## CL 16:0_18:1_18:1_18:1

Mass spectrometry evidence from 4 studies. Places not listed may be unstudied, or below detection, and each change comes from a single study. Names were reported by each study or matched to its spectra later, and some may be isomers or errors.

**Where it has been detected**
- Abram cells (Canis lupus familiaris) — 1 study
- Angus cells (Canis lupus familiaris) — 1 study
- Bliley cells (Canis lupus familiaris) — 1 study
- CML6M cells (Canis lupus familiaris) — 1 study
- CMT12 cells (Canis lupus familiaris) — 1 study
- CMT27 cells (Canis lupus familiaris) — 1 study
- CTAC cells (Canis lupus familiaris) — 1 study
- D17 cells (Canis lupus familiaris) — 1 study
- Den-HSA cells (Canis lupus familiaris) — 1 study
- HMPOS cells (Canis lupus familiaris) — 1 study
- OS24 cells (Canis lupus familiaris) — 1 study
- OSA8 cells (Canis lupus familiaris) — 1 study
- PARKS cells (Canis lupus familiaris) — 1 study
- Tyler1 cells (Canis lupus familiaris) — 1 study
- A549 cells (Homo sapiens) — 1 study
- A549 cells (Homo sapiens with Rickettsia parkeri) — 1 study
- MIA PaCa-2 cells (Homo sapiens) — 1 study
- adrenal gland (Mus musculus) — 1 study